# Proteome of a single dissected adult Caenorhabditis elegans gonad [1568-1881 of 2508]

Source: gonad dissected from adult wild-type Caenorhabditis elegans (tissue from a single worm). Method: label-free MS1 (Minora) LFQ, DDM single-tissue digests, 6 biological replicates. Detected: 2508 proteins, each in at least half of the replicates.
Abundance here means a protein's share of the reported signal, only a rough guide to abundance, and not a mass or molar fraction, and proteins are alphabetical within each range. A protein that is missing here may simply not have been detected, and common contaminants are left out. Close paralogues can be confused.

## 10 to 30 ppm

| symbol | protein id | protein name |
| --- | --- | --- |
| aagr-2 | Q21750 | P-type domain-containing protein |
| aass-1 | U4PFH6 | Lysine ketoglutarate reductase |
| acdh-9 | Q95YB2 | Acyl CoA DeHydrogenase |
| acox-1.5 | P34355 | Probable acyl-coenzyme A oxidase acox-1.5 |
| acp-6 | Q9GUF2 | ACid Phosphatase family |
| aipl-1 | O17939 | ANAPC4_WD40 domain-containing protein |
| alh-4 | A0A486WWU7 | Aldehyde dehydrogenase |
| ani-1 | Q9XTT4 | Anillin-like protein 1 |
| aos-1 | Q17820 | SUMO-activating enzyme subunit aos-1 |
| arl-8 | G5EDC6 | ADP-ribosylation factor-like protein 8B |
| arx-5 | Q9XWV3 | Probable actin-related protein 2/3 complex subunit 3 |
| arx-7 | O61861 | Actin-related protein 2/3 complex subunit 5 |
| B0024.11 | Q17426 | Putative pseudouridine synthase B0024.11 |
| B0035.18 | Q52GY9 | COX6C domain-containing protein |
| B0035.3 | Q17432 | Macro domain-containing protein |
| bcas-2 | Q22417 | Pre-mRNA-splicing factor SPF27 |
| bra-2 | O01918 | MYND-type domain-containing protein |
| bud-31 | P34313 | Protein BUD31 homolog |
| C17G1.2 | Q93240 | Uncharacterized protein |
| C17G10.1 | Q09973 | uS12 prolyl 3-hydroxylase |
| C24D10.6 | O44133 | CHCH domain-containing protein |
| C29E4.12 | Q8MNU8 | Protein FMC1 homolog |
| C35D10.6 | Q18483 | Aldo_ket_red domain-containing protein |
| C38C10.2 | Q03567 | Uncharacterized transporter slc-17.2 |
| C44B7.5 | Q18594 | Uncharacterized protein C44B7.5 |
| cacn-1 | G5EG14 | Splicing factor Cactin |
| cah-3 | Q27504 | Putative carbonic anhydrase 3 |
| cah-4 | Q21614 | Alpha-carbonic anhydrase domain-containing protein |
| cas-1 | Q95YA9 | C-CAP/cofactor C-like domain-containing protein |
| ccdc-12 | Q95XJ1 | CCDC (Human Coiled Coil Domain Containing) homolog |
| cdc-42 | Q05062 | Cell division control protein 42 homolog |
| cdk-11.1 | Q09437 | Cyclin-dependent kinase 11.1 |
| cec-7 | Q9XWW0 | C.Elegans Chromodomain protein |
| CELE_D1022.4 | Q18926 | DLH domain-containing protein |
| CELE_D1054.10 | Q18943 | DUF1525 domain-containing protein |
| CELE_D2030.7 | P90792 | C2H2-type domain-containing protein |
| CELE_F02E9.10 | A5Z2V7 | WD_REPEATS_REGION domain-containing protein |
| CELE_F20G2.1 | Q93544 | DeHydrogenases, Short chain |
| CELE_F23D12.11 | C6KRL2 | GLOBIN domain-containing protein |
| CELE_F30F8.9 | Q8I4K3 | LETM1 domain-containing protein |
| CELE_F33D11.10 | O44781 | RNA helicase |
| CELE_F44E7.9 | O16254 | Rab5-interacting protein |
| CELE_F46C5.9 | G5EFD7 | WD_REPEATS_REGION domain-containing protein |
| CELE_F49C12.7 | Q27GQ6 | CHK domain-containing protein |
| CELE_F49E2.5 | A0A4V0IKJ7 | Nucleolar protein 16 |
| CELE_F53F1.3 | P91998 | Aldo_ket_red domain-containing protein |
| CELE_F53F4.16 | Q6BES8 | Uncharacterized protein |
| CELE_F53G2.12 | A0A2R8F5A8 | Complex1_LYR_dom domain-containing protein |
| CELE_F54C9.3 | Q20753 | Ovule protein |
| CELE_F54D11.4 | A0A486WXG9 | DEK_C domain-containing protein |
| CELE_F55A12.5 | O01756 | Telomere_reg-2 domain-containing protein |
| CELE_F57B10.8 | O44734 | Activator of basal transcription 1 |
| CELE_F57C2.5 | O62265 | Adipocyte plasma membrane-associated protein |
| CELE_H05C05.1 | H2L0A8 | RRM domain-containing protein |
| CELE_K06G5.1 | Q9XUT9 | VWFA domain-containing protein |
| CELE_K11H12.8 | P91373 | Growth hormone-inducible transmembrane protein |
| CELE_R102.2 | Q21888 | DUF4440 domain-containing protein |
| CELE_R119.3 | O61709 | DeHydrogenases, Short chain |
| CELE_R166.2 | Q22003 | Cleft lip and palate transmembrane protein 1 homolog |
| CELE_T13C2.6 | Q7JP80 | EGF-like domain-containing protein |
| CELE_T21B10.3 | Q22624 | THO complex subunit 2 |
| CELE_T22H9.1 | Q8MNX1 | rRNA biogenesis protein RRP36 |
| CELE_T24A6.20 | Q965J1 | Acetyltransf_18 domain-containing protein |
| CELE_T24G10.2 | Q22749 | SWIB/MDM2 domain-containing protein |
| CELE_T24H7.9 | Q7JPE4 | GyrI-like domain-containing protein |
| CELE_W03F8.4 | O44566 | EKC/KEOPS complex subunit TPRKB |
| CELE_W05F2.3 | Q9TYT8 | Transmembrane protein |
| CELE_W07E11.1 | K8F7V7 | glutamate synthase (NADH) |
| CELE_Y111B2A.12 | E0R7L2 | WD_REPEATS_REGION domain-containing protein |
| CELE_Y14H12B.2 | Q9TYP8 | SPK domain-containing protein |
| CELE_Y41D4A.4 | U4PRX8 | Transmembrane 9 superfamily member |
| CELE_Y42H9AR.1 | Q9N3Y1 | GRASP55_65 domain-containing protein |
| CELE_Y48A6B.7 | Q9XXD0 | CMP/dCMP-type deaminase domain-containing protein |
| CELE_Y48A6C.4 | Q9XWK5 | Ipi1_N domain-containing protein |
| CELE_Y49E10.4 | Q9XTU8 | protein disulfide-isomerase |
| CELE_Y51H7C.7 | Q9N3J4 | Nuclear nucleic acid-binding protein C1D |
| CELE_Y52B11A.10 | Q9U255 | MI domain-containing protein |
| CELE_Y54E10BR.4 | Q9N3D3 | RNA-binding protein NOB1 |
| CELE_Y54E2A.4 | Q9XWI1 | SEC63 domain-containing protein |
| CELE_Y54G11A.17 | C0Z3L6 | L51_S25_CI-B8 domain-containing protein |
| CELE_Y54G11A.2 | Q9XW03 | Coiled-coil domain-containing protein 25 |
| CELE_Y54G11A.3 | Q9XVZ6 | RNA helicase |
| CELE_Y57E12AL.6 | Q9N336 | Uncharacterized protein |
| CELE_Y66D12A.19 | Q95PZ6 | ArgoN domain-containing protein |
| CELE_Y82E9BR.14 | Q9BKS2 | GLTP domain-containing protein |
| CELE_Y82E9BR.18 | Q9BKR5 | Nuclear export mediator factor NEMF |
| CELE_Y95D11A.1 | Q9U1P7 | 39S ribosomal protein L52, mitochondrial |
| CELE_ZK1010.2 | G5EEZ0 | DUF155 domain-containing protein |
| CELE_ZK1055.7 | O76449 | Protein F37C4.5 |
| CELE_ZK1307.8 | G5EC87 | Glucosidase 2 subunit beta |
| CELE_ZK856.7 | Q23642 | Secreted protein |
| chp-1 | G5EEI8 | Cysteine and histidine-rich domain-containing protein 1 |
| cid-1 | Q09409 | RNA uridylyltransferase |
| ckc-1 | Q22820 | Choline Kinase C |
| clec-63 | O45444 | C-type LECtin |
| comt-3 | Q965W3 | Catechol-O-MethylTransferase family |
| copz-1 | O17901 | Probable coatomer subunit zeta |
| cpr-1 | P25807 | Gut-specific cysteine proteinase |
| cpz-2 | P92005 | cathepsin X |
| crn-1 | Q9N3T2 | Flap endonuclease 1 |
| csn-3 | Q9N425 | COP9 signalosome complex subunit 3 |
| ctr-9 | Q03560 | RNA polymerase-associated protein CTR9 |
| cyn-11 | P52018 | Peptidyl-prolyl cis-trans isomerase 11 |
| cyn-15 | Q9U1Q3 | PPIase cyclophilin-type domain-containing protein |
| cyp-31a2 | G5EGT6 | CYtochrome P450 family |
| cytb-5.1 | Q93315 | Cytochrome b5 heme-binding domain-containing protein |
| D2023.4 | O17731 | Thialysine N-epsilon-acetyltransferase |
| dad-1 | P52872 | Dolichyl-diphosphooligosaccharide--protein glycosyltransferase subunit dad-1 |
| dcap-1 | Q9N363 | mRNA-decapping enzyme 1 |
| ddb-1 | Q21554 | DNA damage-binding protein 1 |
| dgn-1 | Q22629 | Dystroglycan 1 |
| dhod-1 | O01815 | Dihydroorotate dehydrogenase (quinone), mitochondrial |
| dhs-21 | Q21929 | L-xylulose reductase |
| did-2 | Q9TXI3 | Doa4-Independent Degradation, homologous to yeast Did2 |
| dnc-3 | Q965K5 | DyNactin Complex component |
| dnj-10 | Q8TA83 | DnaJ homolog dnj-10 |
| dnj-21 | P91454 | Mitochondrial import inner membrane translocase subunit TIM14 |
| dnj-23 | Q22751 | J domain-containing protein |
| dpm-1 | Q9TYJ7 | Dolichol-phosphate mannosyltransferase subunit 1 |
| drh-3 | Q93413 | Dicer Related Helicase |
| drr-2 | O45781 | RRM domain-containing protein |
| dyci-1 | O45087 | WD_REPEATS_REGION domain-containing protein |
| dyrb-1 | Q22752 | Dynein light chain roadblock |
| eat-3 | Q18965 | Dynamin-like 120 kDa protein, mitochondrial |
| ech-4 | Q09603 | ACB domain-containing protein |
| ekl-6 | Q22528 | RTP1_C1 domain-containing protein |
| elo-6 | Q20303 | Long chain fatty acid elongase 6 |
| emb-8 | Q09590 | NADPH--cytochrome P450 reductase |
| emb-9 | P17139 | Collagen alpha-1(IV) chain |
| ent-2 | Q93871 | Equilibrative Nucleoside Transporter |
| erh-1 | Q22640 | Enhancer of rudimentary homolog |
| erh-2 | Q20057 | Enhancer of rudimentary homolog 2 |
| erp-44.1 | Q304D5 | Thioredoxin domain-containing protein |
| exos-3 | Q93830 | Ribosomal RNA-processing protein 40 |
| exos-4.2 | Q9N4P9 | RNase_PH domain-containing protein |
| F07F6.4 | Q09531 | Uncharacterized protein F07F6.4 |
| F13E6.1 | P55326 | Uncharacterized protein F13E6.1 |
| F22B5.10 | Q19714 | Calcium load-activated calcium channel homolog |
| faah-4 | Q9U217 | Monoglyceride lipase faah-4 |
| fars-2 | G5ECI8 | phenylalanine--tRNA ligase |
| fkb-5 | Q95Q60 | peptidylprolyl isomerase |
| fntb-1 | Q19752 | Protein farnesyltransferase subunit beta |
| frg-1 | O18282 | Protein FRG1 homolog |
| fzo-1 | Q23424 | Transmembrane GTPase fzo-1 |
| gcsh-2 | Q20634 | Glycine cleavage system H protein |
| gld-2 | O17087 | Poly(A) RNA polymerase gld-2 |
| gls-1 | Q8I4M5 | Germline survival defective-1 |
| goa-1 | P51875 | Guanine nucleotide-binding protein G(o) subunit alpha |
| gpa-16 | Q9N2V6 | Guanine nucleotide-binding protein alpha-16 subunit |
| gpb-1 | P17343 | Guanine nucleotide-binding protein subunit beta-1 |
| gsp-1 | Q27497 | Serine/threonine-protein phosphatase PP1-alpha |
| gst-4 | Q21355 | Glutathione S-transferase 4 |
| gst-6 | P91252 | Probable glutathione S-transferase 6 |
| gtf-2f1 | Q17558 | Transcription initiation factor IIF subunit alpha |
| gtf-2f2 | Q8MYM8 | General transcription factor IIF subunit 2 |
| gyg-2 | O45819 | GlYcoGenin like |
| hda-1 | O17695 | Histone deacetylase 1 |
| hipr-1 | Q02328 | Huntington interacting protein related 1 |
| hmg-1.2 | Q09390 | High mobility group protein 1.2 |
| hoe-1 | O44476 | Zinc phosphodiesterase ELAC protein 2 homolog |
| hrpl-1 | Q95QR5 | Heterogeneous nuclear RibonucleoProtein (HnRNP) L homolog |
| icln-1 | G5EG22 | Methylosome subunit pICln |
| idhb-1 | Q93353 | Probable isocitrate dehydrogenase [NAD] subunit beta, mitochondrial |
| ile-1 | G5EDE8 | ERGIC-53-like protein |
| inx-14 | O62136 | Innexin-14 |
| ivns-1 | Q21854 | BTB domain-containing protein |
| K02D10.1 | P34492 | Putative NipSnap protein K02D10.1 |
| klp-7 | Q9XU12 | Kinesin-like protein |
| lbp-1 | Q20223 | Fatty acid-binding protein homolog 1 |
| lbp-4 | Q23092 | Fatty acid-binding protein homolog 4 |
| lcmt-1 | P46554 | Leucine carboxyl methyltransferase 1 |
| let-2 | P17140 | Collagen alpha-2(IV) chain |
| let-60 | P22981 | Ras protein let-60 |
| let-721 | Q11190 | Electron transfer flavoprotein-ubiquinone oxidoreductase, mitochondrial |
| lin-40 | O61907 | DIOX_N domain-containing protein |
| lis-1 | Q9NDC9 | Lissencephaly-1 homolog |
| lpd-2 | Q8IG68 | LiPid Depleted |
| ltah-1.1 | G5EFT4 | Aminopeptidase ltah-1.1 |
| lys-4 | Q20964 | LYSozyme |
| maph-1.1 | P91859 | Microtubule-associated protein homolog maph-1.1 |
| mask-1 | Q21920 | Ankyrin repeat and KH domain-containing protein mask-1 |
| mau-2 | O17581 | Maternal uncoordinated protein 2 |
| mct-6 | O17328 | MFS domain-containing protein |
| mec-7 | P12456 | Tubulin beta-1 chain |
| mel-28 | Q18508 | Protein mel-28 |
| mex-1 | A0A8S4QD38 | Muscle EXcess |
| mex-5 | Q9XUB2 | Zinc finger protein mex-5 |
| mmcm-1 | Q23381 | Probable methylmalonyl-CoA mutase, mitochondrial |
| mog-4 | O45244 | Probable pre-mRNA-splicing factor ATP-dependent RNA helicase mog-4 |
| mpc-1 | Q21828 | Probable mitochondrial pyruvate carrier 1 |
| mpc-2 | O01578 | Probable mitochondrial pyruvate carrier 2 |
| mpdu-1 | Q20157 | Mannose-P-dolichol utilization defect 1 protein homolog |
| mppa-1 | Q95XN2 | Mitochondrial-processing peptidase subunit alpha |
| mrpl-2 | O45110 | Ribosomal_L2_C domain-containing protein |
| mrpl-20 | Q9NAG2 | Mitochondrial Ribosomal Protein, Large |
| mrpl-22 | Q9XX18 | 39S ribosomal protein L22, mitochondrial |
| mrpl-32 | Q04907 | Large ribosomal subunit protein bL32m |
| mrpl-40 | Q9TZ90 | Mitochondrial Ribosomal Protein, Large |
| mrpl-42 | G5EFZ7 | Mitochondrial Ribosomal Protein, Large |
| mrps-14 | P49391 | Small ribosomal subunit protein uS14m |
| mrps-18.c | Q22483 | Mitochondrial Ribosomal Protein, Small |
| mrps-18a | Q95PY4 | Mitochondrial Ribosomal Protein, Small |
| mrps-18b | Q22470 | Mitochondrial Ribosomal Protein, Small |
| mrps-2 | O17004 | Mitochondrial Ribosomal Protein, Small |
| mrps-21 | Q9GYI2 | Mitochondrial Ribosomal Protein, Small |
| mrps-24 | Q688C0 | Small ribosomal subunit protein uS3m |
| mrps-33 | Q19685 | Mitochondrial Ribosomal Protein, Small |
| msh-6 | Q9N3T8 | DNA mismatch repair protein |
| mvk-1 | A0A8S4QB65 | MeValonate Kinase |
| natb-1 | Q965S3 | N-acetyltransferase domain-containing protein |
| ncs-2 | P36609 | Neuronal calcium sensor 2 |
| nduo-5 | P24896 | NADH-ubiquinone oxidoreductase chain 5 |
| ndus-8 | Q22619 | Probable NADH dehydrogenase [ubiquinone] iron-sulfur protein 8, mitochondrial |
| nol-9 | Q9U3B6 | Polynucleotide 5'-hydroxyl-kinase nol-9 |
| npp-18 | O45933 | Nucleoporin SEH1 |
| npp-25 | Q9XWV0 | Transmembrane protein 33 homolog |
| nrd-1 | O01864 | NRD (Yeast Nuclear pre-mRNA Down-regulation) homolog |
| nsf-1 | Q94392 | Vesicle-fusing ATPase |
| nubp-1 | Q93459 | Cytosolic Fe-S cluster assembly factor NUBP1 homolog |
| nxt-1 | Q9U757 | NTF2-related export protein |
| odr-8 | Q94218 | Ufm1-specific protease |
| oma-1 | G5EC86 | CCCH-type zinc finger protein oma-1 |
| otub-1 | Q9XVR6 | Ubiquitin thioesterase otubain-like |
| oxa-1 | O02207 | OXA mitochondrial inner membrane insertase homolog |
| paic-1 | Q10457 | Probable multifunctional protein ADE2 |
| parn-2 | Q9NA76 | PARN (Poly(A)-specific RiboNuclease) homolog |
| pat-10 | G5EF37 | Paralysed Arrest at Two-fold |
| pcyt-2.1 | X5LPX5 | ethanolamine-phosphate cytidylyltransferase |
| pfd-4 | Q17435 | Probable prefoldin subunit 4 |
| pid-1 | Q19541 | Protein pid-1 |
| pitr-1 | Q18697 | Phosphate transporter |
| pld-1 | G5EDU3 | Phospholipase |
| plst-1 | U4PMA7 | PLaSTin (Actin bundling protein) homolog |
| pqn-70 | Q7JLH5 | Prion-like-(Q/N-rich)-domain-bearing protein |
| prdx-6 | Q8MXT1 | 1-Cys peroxiredoxin |
| prp-4 | Q93339 | SFM domain-containing protein |
| psd-1 | Q10949 | Phosphatidylserine decarboxylase proenzyme, mitochondrial |
| puf-11 | Q8IU00 | PUM-HD domain-containing protein |
| pycr-4 | Q20848 | Putative pyrroline-5-carboxylate reductase 4 |
| R144.12 | Q629J5 | Uncharacterized protein R144.12 |
| rab-10 | Q94148 | Ras-related protein Rab-10 |
| rab-8 | G5EFC1 | RAB family |
| ral-1 | H2L0Q6 | RAL (Ras-related GTPase) homolog |
| ran-5 | Q21961 | RanBD1 domain-containing protein |
| rars-2 | Q18316 | arginine--tRNA ligase |
| rfc-4 | P53016 | Replication factor C subunit 4 |
| rhi-1 | Q20496 | Probable rho GDP-dissociation inhibitor |
| riok-1 | O44959 | Serine/threonine-protein kinase RIO1 |
| riok-2 | Q95Q34 | Serine/threonine-protein kinase RIO2 |
| rnp-6 | Q9N3S4 | Poly(U)-binding-splicing factor rnp-6 |
| rnp-7 | Q09584 | U1 small nuclear ribonucleoprotein 70 kDa |
| rnp-8 | O61711 | RRM domain-containing protein |
| rpb-4 | O02092 | RPOL4c domain-containing protein |
| rpc-25 | Q23645 | RNA Polymerase, Class III (C) |
| rrp-8 | O44410 | Ribosomal RNA-processing protein 8 |
| rsp-2 | Q23120 | Probable splicing factor, arginine/serine-rich 2 |
| sars-2 | G5EF77 | serine--tRNA ligase |
| sax-7 | Q53U87 | Fibronectin type-III domain-containing protein |
| sds-22 | P45969 | Protein phosphatase 1 regulatory subunit SDS22 homolog |
| sec-24.2 | Q23368 | Yeast SEC homolog |
| set-9 | O44498 | Histone-lysine N-methyltransferase set-9 |
| skr-2 | G5EDD8 | Skp1-related protein |
| skr-4 | Q9U1Y9 | Skp1-related protein |
| sluh-7 | Q21278 | Pre-mRNA-splicing factor SLU7 |
| sna-2 | Q94050 | Small Nuclear RNA (snRNA) Associated protein |
| snap-1 | Q18921 | SNAP (Soluble NSF Attachment Protein) homolog |
| spds-1 | B4E3X6 | PABS domain-containing protein |
| spr-2 | Q18240 | Suppressor of presenilin-2 |
| suf-1 | Q19866 | Suf domain-containing protein |
| sur-6 | G5EDR3 | Serine/threonine-protein phosphatase 2A regulatory subunit sur-6 |
| swsn-1 | H8ESF3 | SANT domain-containing protein |
| swsn-6 | Q9N4N4 | SWI/SNF nucleosome remodeling complex component |
| szy-2 | Q9N537 | Suppressor of ZYg-1 |
| T01D1.4 | P91416 | Probable inactive acireductone dioxygenase 1 |
| T09A5.5 | P45965 | Uncharacterized protein T09A5.5 |
| T28D9.4 | Q10023 | Uncharacterized protein T28D9.4 |
| taco-1 | Q965T4 | Translational Activator of Cytochrome c Oxidase |
| tag-153 | H2L031 | NOT2_3_5 domain-containing protein |
| tag-281 | Q9U3J3 | Uncharacterized protein |
| tag-72 | Q9XVS1 | mRNA cap guanine-N(7) methyltransferase |
| tbcb-1 | Q20728 | Tubulin-specific chaperone B |
| tbh-1 | Q9XTQ6 | Tyramine beta-hydroxylase |
| tdp-1 | D0VWM8 | Tar DNA-binding protein homolog 1 |
| tiar-2 | Q9U2F5 | TIA-1/TIAL RNA binding protein homolog |
| trm-1 | Q23270 | tRNA (guanine(26)-N(2))-dimethyltransferase |
| trx-2 | Q17424 | Probable thioredoxin-2 |
| ttr-15 | Q22288 | Transthyretin-like protein 15 |
| ttr-46 | Q22285 | Transthyretin-like protein 46 |
| ttr-47 | O61977 | TransThyretin-Related family domain |
| tufm-2 | G5EDF5 | Elongation factor Tu, mitochondrial |
| ubxn-1 | Q9TXH9 | UBX domain-containing protein 1 |
| ucr-2.2 | Q22370 | Peptidase_M16 domain-containing protein |
| ufd-1 | Q19584 | Ubiquitin fusion degradation protein 1 homolog |
| ufd-3 | G5EES6 | Ubiquitin fusion degradation protein 3 homolog |
| ule-3 | Q18947 | Uterine Lumin Expressed/locailized |
| ulp-2 | Q23238 | Ubiquitin-like protease 2 |
| unc-52 | Q06561 | Basement membrane proteoglycan |
| unc-78 | Q11176 | Actin-interacting protein 1 |
| unc-85 | Q19326 | Probable histone chaperone asf-1 |
| upp-1 | Q23588 | Uridine and thymidine phosphorylase |
| vha-1 | Q21898 | V-type proton ATPase 16 kDa proteolipid subunit c 1 |
| vps-2 | Q9U2F6 | Related to yeast Vacuolar Protein Sorting factor |
| vps-35 | Q21053 | Vacuolar protein sorting-associated protein 35 |
| vps-4 | Q9BL83 | vesicle-fusing ATPase |
| W09C3.4 | P91529 | Probable DNA-directed RNA polymerase III subunit RPC6 |
| xpo-2 | Q965V4 | Exportin-2 |
| xrn-2 | Q9U299 | 5'-3' exoribonuclease 2 homolog |
| Y32H12A.7 | A0A8S4QBT6 | ABC1 domain-containing protein |
| Y53F4B.39 | Q95Q18 | Beta-lactamase-like protein 2 homolog |
| ymel-1 | P54813 | ATP-dependent zinc metalloprotease YME1 homolog |
| ZC262.2 | P34594 | Uncharacterized protein ZC262.2 |
| ZK512.4 | P34642 | Signal recognition particle 9 kDa protein |
| ZK632.4 | P34650 | Probable mannose-6-phosphate isomerase |
| znf-598 | A0A5K1ICF1 | RING-type E3 ubiquitin transferase |